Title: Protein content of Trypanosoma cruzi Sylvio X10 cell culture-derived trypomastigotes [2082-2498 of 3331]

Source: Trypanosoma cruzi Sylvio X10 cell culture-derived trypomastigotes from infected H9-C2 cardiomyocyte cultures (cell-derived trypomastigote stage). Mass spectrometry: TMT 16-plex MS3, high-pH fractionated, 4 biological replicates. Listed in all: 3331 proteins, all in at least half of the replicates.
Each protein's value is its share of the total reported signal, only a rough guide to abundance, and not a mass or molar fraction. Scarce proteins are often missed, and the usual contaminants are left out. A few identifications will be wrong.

rank	gene_name	name	amount (ppm)
2082	TCDM_03499	Defective in cullin neddylation protein	65
2083	C3747_44g138	inositol-polyphosphate 5-phosphatase	65
2084	TCDM_00045	Transmembrane protein	65
2085	C3747_55g120	E2 ubiquitin-conjugating enzyme	65
2086	C4B63_30g242	peptidyl-tRNA hydrolase	65
2087	TCDM_04724	Endonuclease/exonuclease/phosphatase domain-containing protein	65
2088	MOQ_000453	SEC7 domain-containing protein	64
2089	TCDM_03631	NADH-dependent fumarate reductase	64
2090	MOQ_004963	proline--tRNA ligase	64
2091	C3747_69g217	Putative dynein light chain	64
2092	ECC02_008035	GMP synthase (glutamine-hydrolyzing)	64
2093	ECC02_002501	CNNM transmembrane domain-containing protein	64
2094	C4B63_93g62	Pentacotripeptide-repeat region of PRORP domain-containing protein	64
2095	MOQ_004189	Charged multivesicular body protein 2A	64
2096	C4B63_2g305	Uncharacterized protein	64
2097	Tc00.1047053506213.40	Leucine-rich repeat protein (LRRP)	64
2098	MOQ_000118	Basal body component, putative	64
2099	C4B63_25g321	Uncharacterized protein	64
2100	TCDM_01765	Uncharacterized protein	63
2101	C4B63_33g144	Transglutaminase-like domain-containing protein	63
2102	C4B63_2g810	Putative aminotransferase	63
2103	Tc00.1047053510897.6	Dynein light chain	63
2104	TCDM_08472	AMP-dependent synthetase/ligase domain-containing protein	63
2105	C3747_137g71	Serine/threonine-protein phosphatase	63
2106	MOQ_005620	Major vault protein	63
2107	Tc00.1047053507625.183	Longin domain-containing protein	63
2108	C4B63_48g28	Geranylgeranyl transferase type-2 subunit alpha	63
2109	C4B63_42g224	SUN domain-containing protein	63
2110	C4B63_137g49	Uncharacterized protein	63
2111	C4B63_143g33	Putative inorganic polyphosphate/ATP-NAD kinase	63
2112	C3747_299g10	DNA topoisomerase 2	63
2113	C4B63_14g159	Immunodominant antigen	63
2114	Q8MZQ5	Gp72 protein	63
2115	C4B63_16g273	Putative cysteine proteinase	63
2116	TCDM_03952	Uncharacterized protein	63
2117	C4B63_11g491	Trypanothione synthetase	63
2118	ECC02_006502	CCDC113/CCDC96 coiled-coil domain-containing protein	63
2119	C3747_61g192	Putative monothiol glutaredoxin	63
2120	TCDM_04719	Sarcoplasmic reticulum glycoprotein	62
2121	TCDM_00926	non-specific serine/threonine protein kinase	62
2122	C3747_161g23	Rhodanese domain-containing protein	62
2123	C4B63_95g19	Putative AMP deaminase	62
2124	C3747_44g129	PUB domain-containing protein	62
2125	TCDM_05259	Pumilio/PUF RNA binding protein 2	62
2126	C3747_2g537	Glycylpeptide N-tetradecanoyltransferase	62
2127	C3747_322g12	B30.2/SPRY domain-containing protein	62
2128	C4B63_56g59	Leucine-rich repeat protein (LRRP)	62
2129	C4B63_2g757	U2A'/phosphoprotein 32 family A C-terminal domain-containing protein	62
2130	TCDM_01515	dTDP-glucose 4,6-dehydratase	62
2131	C4B63_17g22	Putative Ras-related protein Rab4	62
2132	MOQ_008343	40S ribosomal protein S2, putative	62
2133	TCDM_05011	Uncharacterized protein	61
2134	C4B63_48g140	Leucine-rich repeat protein (LRRP)	61
2135	C3747_252g24	Uncharacterized protein	61
2136	C4B63_319g2	Uncharacterized protein	61
2137	C4B63_12g209	Putative 60S ribosomal protein L24	61
2138	Tc00.1047053508817.140	NET1-associated nuclear protein 1 (U3 small nucleolar RNA-associated protein 17)	61
2139	C4B63_159g4	Putative trans-sialidase, Group II	61
2140	ECC02_003292	Clu domain-containing protein	61
2141	TCDM_08489	Uncharacterized protein	61
2142	Tc00.1047053506727.80	Guanine nucleotide-binding protein subunit beta-like protein	61
2143	C4B63_45g121	Putative 6-phosphofructo-2-kinase/fructose-2,6-biphosphatase	61
2144	C4B63_19g198	Ribokinase	61
2145	TCDM_03814	Uncharacterized protein	61
2146	C4B63_18g171	Putative ATP synthase, epsilon chain	61
2147	C4B63_189g31	Putative peroxin 12	61
2148	C3747_193g25	Putative ubiquitin hydrolase	61
2149	C4B63_113g34	Putative ABC transporter	61
2150	Tc00.1047053510655.40	Uncharacterized protein	61
2151	TCDM_00143	Uncharacterized protein	61
2152	C4B63_39g311	Nucleoporin	60
2153	C4B63_49g118	UDP-galactose transporter	60
2154	C4B63_26g146	Putative retrotransposon hot spot (RHS) protein	60
2155	TCDM_02388	Mucin TcMUCII	60
2156	C4B63_25g232	Uncharacterized protein	60
2157	TCDM_04115	Serine/threonine-protein phosphatase	60
2158	C4B63_61g142	Uncharacterized protein	60
2159	C4B63_28g112	Mitochondrial RNA binding protein 1	60
2160	CPSF30	Cleavage polyadenylation specificity factor CPSF30	60
2161	C4B63_49g179	Uncharacterized protein	60
2162	TCDM_13998	Uncharacterized protein	60
2163	C4B63_76g66	DUF1663 domain-containing protein	60
2164	TCDM_00262	mitogen-activated protein kinase kinase	60
2165	C4B63_127g61	RING-type domain-containing protein	60
2166	Tc00.1047053509231.39	Zinc finger protein 2	60
2167	TCDM_00928	Uncharacterized protein	59
2168	C3747_107g50	Putative retrotransposon hot spot (RHS) protein	59
2169	C4B63_196g27	Putative peroxisomal membrane protein 4	59
2170	C4B63_605g2	Putative retrotransposon hot spot (RHS) protein	59
2171	C4B63_2g729	Structural maintenance of chromosomes protein	59
2172	TCDM_07200	Transcription elongation factor-like protein	59
2173	Tc00.1047053504017.20	MORN repeat-containing protein	59
2174	C4B63_138g26	Putative translation-associated element 2	59
2175	tccb	Cathepsin B-like protease	59
2176	TCDM_10179	Trans-sialidase	59
2177	TCDM_03084	Inositol-1-monophosphatase	59
2178	C4B63_61g24	Putative FG-GAP repeat protein	59
2179	TCDM_01851	Peptidylprolyl isomerase	59
2180	C3747_32g174	UDP-GlcNAc:polypeptide N-acetylglucosaminyltransferase	59
2181	TCDM_04969	CNH domain-containing protein	59
2182	Tc00.1047053510351.120	Nudix hydrolase domain-containing protein	59
2183	TCDM_08618	poly(A)-specific ribonuclease	59
2184	C4B63_128g43	adenylate cyclase	59
2185	C4B63_26g204	phosphomevalonate kinase	59
2186	C4B63_52g137	CSD domain-containing protein	59
2187	Tc00.1047053510291.30	Protein phosphatase 2C-like, putative	58
2188	C4B63_1g665	Mucin-associated surface protein (MASP)	58
2189	C4B63_2g209	Present in the outer mitochondrial membrane proteome 6	58
2190	Tc00.1047053455721.9	Cytochrome c oxidase subunit 10, putative	58
2191	C4B63_238g14	Ubiquitin-like domain-containing protein	58
2192	Tc00.1047053509429.59	Mucin-associated surface protein (MASP)	58
2193	C4B63_173g8	Putative small GTP-binding protein RAB6	58
2194	TCDM_04638	Uncharacterized protein	58
2195	C4B63_49g183	Uncharacterized protein	58
2196	C4B63_95g16	Uncharacterized protein	58
2197	C4B63_111g47	non-specific serine/threonine protein kinase	58
2198	TCDM_11033	Retrotransposon hot spot (RHS) protein	58
2199	TCDM_08436	Peroxisome targeting signal 1 receptor	57
2200	Tc00.1047053510717.30	oxoglutarate dehydrogenase (succinyl-transferring)	57
2201	TCDM_05439	Ubiquinone biosynthesis protein	57
2202	Tc00.1047053506989.20	C2H2-type domain-containing protein	57
2203	C3747_470g2	Dynein axonemal intermediate chain 4	57
2204	C4B63_14g248	Protein kinase domain-containing protein	57
2205	Tc00.1047053507057.30	Arginine N-methyltransferase, type I	57
2206	TCDM_14419	Histone H3 variant	57
2207	TCDM_14276	DoxX	57
2208	TCDM_03501	CUE domain-containing protein	57
2209	C4B63_57g111	RNA uridylyltransferase	57
2210	TCDM_14502	Kinetoplast DNA-associated protein	57
2211	Tc00.1047053511857.10	Leucine-rich repeat protein (LRRP)	56
2212	Tc00.1047053459199.10	Retrotransposon hot spot (RHS) protein, putative	56
2213	C4B63_63g10	Elks delta-like protein	56
2214	TCDM_03244	Flagellum-adhesion glycoprotein	56
2215	C4B63_44g217	J domain-containing protein	56
2216	C4B63_7g306	Putative cleavage and polyadenylation specificity factor	56
2217	TCDM_00629	Pumilio	56
2218	C3747_336g6	Putative monoglyceride lipase	56
2219	C3747_148g104	Peptide deformylase	56
2220	C4B63_55g166	Putative endoplasmic reticulum oxidoreductin	56
2221	C4B63_391g13	Putative Ubiquitin-like modifier-activating enzyme ATG7	56
2222	TCDM_13796	Transcription initiation protein	56
2223	C4B63_20g218	phosphopyruvate hydratase	56
2224	C4B63_279g8	Ubiquitin carboxyl-terminal hydrolase	56
2225	Tc00.1047053511507.100	NFACT RNA-binding domain-containing protein	56
2226	ECC02_008867	Acid phosphatase	56
2227	C3747_11g335	J domain-containing protein	56
2228	C3747_25g24	asparagine--tRNA ligase	55
2229	C4B63_9g246	Putative rRNA methyltransferase	55
2230	Tc00.1047053506869.60	Protein kinase, putative	55
2231	Tc00.1047053410923.20	Retrotransposon hot spot (RHS) protein, putative	55
2232	ECC02_005043	Elongation of fatty acids protein	55
2233	TCDM_07451	Uncharacterized protein	55
2234	Tc00.1047053510325.40	Acyltransferase, putative	55
2235	C4B63_5g307	Putative trans-sialidase, Group V	55
2236	TCDM_09736	3-methylcrotonyl-CoA carboxylase	55
2237	C3747_250g52	Putative lectin	55
2238	C3747_34g67	Enkurin domain-containing protein	55
2239	C4B63_18g295	Uncharacterized protein	55
2240	C4B63_70g67	Putative NGG1 interacting factor 3	55
2241	C4B63_22g95	Probable Zinc-ribbon domain-containing protein	55
2242	TCDM_03980	Mucin-like glycoprotein	55
2243	C3747_115g107	Fibronectin type-III domain-containing protein	55
2244	C4B63_43g1033c	Uncharacterized protein	55
2245	ECC02_005270	tRNA(Phe) (4-demethylwyosine(37)-C(7)) aminocarboxypropyltransferase	54
2246	ECC02_006348	CobW/HypB/UreG nucleotide-binding domain-containing protein	54
2247	C3747_73g19	Putative RNA editing complex protein MP18	54
2248	Tc00.1047053508919.50	Inosine/uridine-preferring nucleoside hydrolase domain-containing protein	54
2249	C4B63_17g195	Putative cop-coated vesicle membrane protein p24	54
2250	C4B63_44g211	Mevalonate kinase	54
2251	ECC02_011111	CCR4-NOT transcription complex subunit 1	54
2252	C3747_1g766	Serine aminopeptidase S33 domain-containing protein	54
2253	C4B63_233g5	Pru domain-containing protein	54
2254	C4B63_221g25	Putative actin interacting protein-like protein	54
2255	Tc00.1047053507569.10	Flagellar Member 3	54
2256	TCDM_06362	F5/8 type C domain-containing protein	54
2257	Tc00.1047053509003.40	Calpain-like cysteine peptidase, putative	54
2258	C4B63_57g79	COP9 signalosome complex subunit 12	54
2259	ECC02_007016	TFIIS N-terminal domain-containing protein	54
2260	ECC02_005304	Transcription factor 25	54
2261	C3747_359g8	Putative syntaxin	54
2262	C4B63_326g16	Putative dihydrolipoamide dehydrogenase	54
2263	C3747_11g1975c	Putative Archaic Translocase of outer membrane 14 kDa subunit	53
2264	C3747_1g407	Present in the outer mitochondrial membrane proteome 13	53
2265	C4B63_16g11	Putative 5'-AMP-activated protein kinase subunit beta	53
2266	C3747_41g311	Uncharacterized protein	53
2267	C4B63_112g17	FIST domain-containing protein	53
2268	C3747_28g332	Uncharacterized protein	53
2269	ECC02_004962	GPN-loop GTPase 3	53
2270	TCDM_02529	Rab-GAP TBC domain-containing protein	53
2271	Tc00.1047053504157.70	GRIP domain-containing protein	53
2272	MOQ_004308	BRCT domain-containing protein	53
2273	TCDM_03752	Vacuolar transporter chaperone 4	53
2274	C4B63_23g82	Uncharacterized protein	53
2275	Tc00.1047053506999.30	Uncharacterized protein	53
2276	C4B63_20g311	Uncharacterized protein	53
2277	C4B63_13g130	ER membrane protein complex subunit 3	53
2278	TCDM_02938	Branchpoint-bridging protein	53
2279	TCDM_07755	DUF4200 domain-containing protein	53
2280	C3747_36g722c	Succinate dehydrogenase subunit	53
2281	C3747_113g88	Leucine-rich repeat, ribonuclease inhibitor subtype domain-containing protein	52
2282	TCDM_08327	KIF-binding protein	52
2283	TCDM_07457	ATP-grasp domain-containing protein	52
2284	ECC02_005910	SET domain-containing protein	52
2285	C4B63_28g99	Transmembrane protein	52
2286	TCDM_01651	GTP-binding protein	52
2287	Tc00.1047053510777.20	aspartate--tRNA ligase	52
2288	C4B63_25g234	RNA cytidine acetyltransferase	52
2289	C3747_33g87	Centrin-3	52
2290	MOQ_002747	Transmembrane protein	52
2291	C4B63_97g15	C3H1-type domain-containing protein	52
2292	C4B63_48g121	Conserved oligomeric Golgi complex subunit 3	52
2293	C4B63_2g43	Short-chain dehydrogenase	52
2294	C4B63_32g272	RRM domain-containing protein	51
2295	C4B63_12g219	AP complex subunit beta	51
2296	TCDM_04666	Adrenodoxin reductase	51
2297	Tc00.1047053504167.40	Ubiquitin fusion degradation protein, putative	51
2298	C4B63_20g45	Chromatin target of PRMT1 protein C-terminal domain-containing protein	51
2299	C3747_228g17	Large ribosomal subunit protein eL34	51
2300	TCDM_01290	60S ribosomal export protein NMD3	51
2301	C4B63_42g245	Protein YIPF	51
2302	MOQ_004387	PRP8 protein	51
2303	C4B63_22g77	Uncharacterized protein	51
2304	C4B63_18g284	Translin-associated factor X-interacting protein 1 N-terminal domain-containing protein	51
2305	C3747_29g255	Putative Unc104-like kinesin	51
2306	TCDM_09240	Uncharacterized protein	50
2307	ECC02_006724	Uncharacterized protein	50
2308	C4B63_2g335	Uncharacterized protein	50
2309	TCDM_01508	DUF4139 domain-containing protein	50
2310	C4B63_6g582	Uncharacterized protein	50
2311	C4B63_152g41	Putative retrotransposon hot spot (RHS) protein	50
2312	C4B63_70g114	Uncharacterized protein	50
2313	Tc00.1047053508827.100	Splicing factor 3B subunit 1, putative	50
2314	C4B63_42g81	Putative DREV methyltransferase	50
2315	Tc00.1047053507077.50	Double-stranded DNA-binding domain containing protein	50
2316	TCDM_02840	ZFP family member	50
2317	Tc00.1047053507049.100	Mitochondrial RNA binding protein	50
2318	C4B63_10g116	Flagellar Member 6	50
2319	C3747_357g20	Putative Tob55	50
2320	ECC02_012234	Retrotransposon hot spot (RHS) protein	50
2321	C3747_187g137c	Uncharacterized protein	50
2322	TCDM_10202	TAP42-like protein	50
2323	C4B63_2g442	Putative Mitochondrial SSU ribosomal protein	50
2324	Tc00.1047053511515.40	Heat shock 70 kDa protein, mitochondrial, putative	50
2325	Tc00.1047053508153.1080	Uncharacterized protein	50
2326	C4B63_21g247	NUP-1 protein	50
2327	C4B63_20g54	Calponin-homology (CH) domain-containing protein	49
2328	C4B63_25g254	Uncharacterized protein	49
2329	TCDM_09487	2,3-bisphosphoglycerate-independent phosphoglycerate mutase	49
2330	Tc00.1047053507143.10	Signal peptidase complex subunit 3	49
2331	TCDM_00198	1-alkyl-2-acetylglycerophosphocholine esterase	49
2332	Tc00.1047053507209.10	Small nuclear ribonucleoprotein protein, putative	49
2333	TCDM_14088	Uncharacterized protein	49
2334	TCDM_06780	Enriched in surface-labeled proteome protein 15	49
2335	C3747_47g274	Uncharacterized protein	49
2336	TCDM_02263	3-hydroxyisobutyryl-CoA hydrolase	49
2337	TCDM_14413	PA domain-containing protein	49
2338	C4B63_19g123	Putative RNA-binding protein	49
2339	C3747_33g77	Sucrase/ferredoxin-like family protein	49
2340	C4B63_25g324	C2H2-type domain-containing protein	49
2341	C4B63_339g2	Putative cytidine deaminase-like protein	49
2342	C3747_116g74	Putative 5'-3' exoribonuclease A	49
2343	Tc00.1047053503971.50	Trichohyalin-plectin-homology domain-containing protein	48
2344	C4B63_45g211	Putative acyl-CoA dehydrogenase, mitochondrial	48
2345	TCDM_05404	Uncharacterized protein	48
2346	Tc00.1047053508961.30	Trafficking protein particle complex subunit	48
2347	C3747_71g118	Uncharacterized protein	48
2348	Tc00.1047053503715.30	Small GTP-binding protein Rab1, putative	48
2349	C3747_63g149	Putative phosphomannomutase-like protein	48
2350	C4B63_11g79	Translation elongation factor KOW-like domain-containing protein	48
2351	MOQ_002385	Fibronectin type-III domain-containing protein	48
2352	C3747_152g81	Putative agmatinase	48
2353	C3747_91g73	Spindle assembly abnormal protein 6 N-terminal domain-containing protein	48
2354	C4B63_12g206	START domain-containing protein	48
2355	TCDM_01142	Protein kinase	48
2356	TCDM_02399	Dolichyl-P-Man:GDP-ManGlcNAc2-PP-dolichyl beta-1,4-mannosyltransferase	48
2357	C4B63_9g377	Present in the outer mitochondrial membrane proteome 22	48
2358	MOQ_007596	Uncharacterized protein	48
2359	ECC02_007511	arginine--tRNA ligase	48
2360	C4B63_10g516	Putative syntaxin	48
2361	ECC02_006148	Uncharacterized protein	48
2362	Tc00.1047053508723.24	J domain-containing protein	48
2363	C4B63_90g47	Non-canonical E2 ubiquitin-conjugating enzyme C-terminal domain-containing protein	47
2364	Tc00.1047053511725.174	Sm protein G	47
2365	TCDM_01153	C3H1-type domain-containing protein	47
2366	C4B63_18g347	B box-type domain-containing protein	47
2367	Tc00.1047053506475.40	MORN repeat-containing protein	47
2368	C4B63_2g38	Uncharacterized protein	47
2369	C3747_68g151	Putative chaperone DNAJ protein	47
2370	TCDM_07527	Cytochrome b5 heme-binding domain-containing protein	47
2371	TCDM_00274	Flagellum attachment zone protein 19	47
2372	C4B63_14g5	Putative hexose transporter	47
2373	C3747_99g150	Putative 2-aminoethylphosphonate:pyruvateaminotransferase-likeprotein,putative	47
2374	C3747_71g117	Putative replication factor C, subunit 3	47
2375	C3747_76g227	Large ribosomal subunit protein bL20c	47
2376	TCDM_07301	LysM domain-containing protein	47
2377	Tc00.1047053510491.20	Dynein light chain, putative	47
2378	C4B63_2g396	Uncharacterized protein	47
2379	C3747_96g103	Protein phosphatase inhibitor 2	47
2380	C4B63_40g19	NIPSNAP domain-containing protein	47
2381	C4B63_207g12	Leucine-rich repeat protein (LRRP)	47
2382	TCDM_00949	Trans-sialidase	46
2383	C4B63_128g242c	Dynein light chain	46
2384	TCDM_07757	U4/U6 small nuclear ribonuclear protein	46
2385	MOQ_000479	inositol-polyphosphate 5-phosphatase	46
2386	C4B63_20g41	RNA helicase	46
2387	C3747_234g20	Putative Cytochrome oxidase c subunit VIb	46
2388	ECC02_000358	Zinc finger CCCH domain-containing protein 47	46
2389	C4B63_14g92	Saposin B-type domain-containing protein	46
2390	C4B63_70g59	MYH7B protein	46
2391	C3747_264g14	Putative ABC transporter	46
2392	ECC02_008200	Non-specific serine/threonine protein kinase	46
2393	C4B63_102g56	Uncharacterized protein	46
2394	Tc00.1047053504105.20	Eukaryotic translation initiation factor 5, putative	46
2395	ECC02_001029	Uncharacterized protein	46
2396	TCDM_08459	4-oxalocrotonate decarboxylase	45
2397	C3747_105g771c	Putative 40S ribosomal protein S33	45
2398	C4B63_14g26	Small G-protein	45
2399	MOQ_005608	Elongation factor 1-alpha (Ef-1-alpha), putative	45
2400	Tc00.1047053506839.60	Tyrosine specific protein phosphatase, putative	45
2401	C4B63_137g9	IQ calmodulin-binding motif containing protein	45
2402	C4B63_304g12	Uncharacterized protein	45
2403	Tc00.1047053511517.60	formate--tetrahydrofolate ligase	45
2404	TCDM_14415	Dynein light chain roadblock	45
2405	C4B63_19g22	WW domain-containing protein	45
2406	TCDM_10813	CorA-like Mg2+ transporter protein	45
2407	TCDM_02907	Uncharacterized protein	45
2408	TCDM_02504	WW domain-containing protein	45
2409	C4B63_2g740	Replication factor A protein 3	45
2410	Tc00.1047053503999.70	Ras-family member, GTP-binding protein, putative	45
2411	C4B63_11g18	Elongation factor 2	45
2412	ECC02_002717	Trichohyalin	45
2413	C3747_329g18	Putative DIS3-like exonuclease	44
2414	MOQ_006563	leucine--tRNA ligase	44
2415	TCDM_08875	Myosin heavy chain	44
2416	TCDM_04753	Uncharacterized protein	44
2417	Tc00.1047053508461.174	Splicing factor 3B subunit 10	44
2418	Tc00.1047053504147.160	ADP-ribosylation factor-like protein, putative	44
2419	TCDM_00753	Vps72/YL1 N-terminal domain-containing protein	44
2420	ECC02_006157	Phosphatidylinositol 4-phosphate 5-kinase	44
2421	C4B63_14g3	Putative hexose transporter	44
2422	C4B63_83g64	Cytochrome b5 heme-binding domain-containing protein	44
2423	C4B63_18g252	Uncharacterized protein	44
2424	TCDM_01061	Metal-binding domain-containing protein	44
2425	C4B63_80g30	FYVE-type domain-containing protein	44
2426	ECC02_008852	Aminotransferase class I/classII domain-containing protein	44
2427	C4B63_148g29	Survival motor neuron Tudor domain-containing protein	44
2428	C3747_229g59	Band 7 domain-containing protein	44
2429	Tc00.1047053504149.90	Uncharacterized protein	43
2430	C3747_1g162	Uncharacterized protein	43
2431	C4B63_46g51	Transmembrane 9 superfamily member	43
2432	C4B63_29g6	Methyltransferase domain-containing protein	43
2433	TCDM_06905	tRNA (guanine(26)-N(2))-dimethyltransferase	43
2434	C4B63_22g288	Putative Midasin	43
2435	TCDM_14114	Iron-sulfur cluster assembly protein	43
2436	Tc00.1047053510141.10	Oxidoreductase, putative	43
2437	TCDM_09596	Calpain catalytic domain-containing protein	43
2438	C3747_45g73	Putative sec1-like protein	43
2439	C4B63_87g26	Putative formin homology 2 (FH2) domain protein	43
2440	Tc00.1047053510073.50	Elongation factor 1-gamma (EF-1-gamma), putative	43
2441	C4B63_18g203	Uncharacterized protein	43
2442	C4B63_21g116	Uncharacterized protein	43
2443	ECC02_005982	Uncharacterized protein	43
2444	TCDM_13936	Ribosomal protein L30 ferredoxin-like fold domain-containing protein	43
2445	C3747_108g92	Uncharacterized protein	43
2446	TCDM_04999	SMP-LTD domain-containing protein	43
2447	ECC02_000833	EF-hand domain-containing protein	43
2448	C3747_181g50	Putative GTP-binding protein	43
2449	TCDM_03841	Coatomer subunit delta	43
2450	Tc00.1047053510329.90	C-8 sterol isomerase, putative	43
2451	TCDM_02029	Repressor activator protein 1	42
2452	C4B63_322g8	tRNA-dihydrouridine(16/17) synthase	42
2453	C4B63_54g50	Uncharacterized protein	42
2454	TCDM_01587	MYND-type domain-containing protein	42
2455	C3747_7g360	Putative cdc2-related kinase 1	42
2456	TCDM_09604	Pep3/Vps18/deep orange beta-propeller domain-containing protein	42
2457	TCDM_05177	Zinc-finger protein ZPR1	42
2458	ECC02_000733	Myosin motor domain-containing protein	42
2459	C4B63_2g176	Putative elongation factor 1-alpha	42
2460	C4B63_42g80	Succinate dehydrogenase assembly factor 2, mitochondrial	42
2461	Tc00.1047053511635.60	Ankyrin repeat protein	42
2462	C3747_63g50c	Putative acyl-CoA binding protein	42
2463	TCDM_06415	Leucine-rich repeat protein (LRRP)	42
2464	C3747_18g1042c	Putative 40S ribosomal protein S27	42
2465	Tc00.1047053511285.40	Uncharacterized protein	41
2466	Tc00.1047053507991.40	PH domain-containing protein	41
2467	C4B63_51g115	Peptidase M24 domain-containing protein	41
2468	C4B63_178g43	tRNA ligase phosphodiesterase domain-containing protein	41
2469	C4B63_85g66	EF-hand domain-containing protein	41
2470	C4B63_356g4	Hexosyltransferase	41
2471	Tc00.1047053506739.40	Uncharacterized protein	41
2472	TCDM_07637	Carbohydrate-binding/sugar hydrolysis domain-containing protein	41
2473	Tc00.1047053506797.110	Uncharacterized protein	41
2474	C4B63_281g8	Translation initiation factor eIF2B subunit delta	41
2475	C4B63_9g456	Putative AMP deaminase	41
2476	C4B63_30g172	Kinesin	41
2477	C4B63_2g2395c	DNA-directed RNA polymerase RBP11-like dimerisation domain-containing protein	41
2478	C4B63_98g2	Uncharacterized protein	41
2479	Tc00.1047053507681.60	PHD finger-like domain-containing protein 5A	41
2480	C4B63_85g59	Uncharacterized protein	41
2481	C4B63_31g107	Uncharacterized protein	41
2482	TCDM_00584	Phosphatidylinositol-4-phosphate 5-kinase	41
2483	TCDM_07957	U3 small nucleolar RNA-associated protein 6	41
2484	TCDM_00269	SET domain-containing protein	41
2485	Tc00.1047053508899.110	Actin-related protein 2, putative	41
2486	C3747_7g136	Zinc-finger of a C2HC-type	41
2487	C4B63_51g207	Nodulin-like domain-containing protein	40
2488	Tc00.1047053510301.40	Uncharacterized protein	40
2489	C4B63_24g202	Flagellar attachment zone protein 1 conserved domain-containing protein	40
2490	TCDM_03456	Ubiquitin thioesterase OTU	40
2491	C4B63_7g424	Serine/threonine-protein kinase TOR	40
2492	TCDM_04469	Phosphoglycerate kinase	40
2493	TCDM_01579	Uncharacterized protein	40
2494	TCDM_00443	Uncharacterized protein	40
2495	C4B63_18g325	Putative endosomal trafficking protein RME-8	40
2496	C3747_193g39	Cyclic nucleotide-binding domain-containing protein	40
2497	C3747_299g11	Putative guanine-nucleotide-exchange-factor	40
2498	AdK5	Adenylate kinase 5	40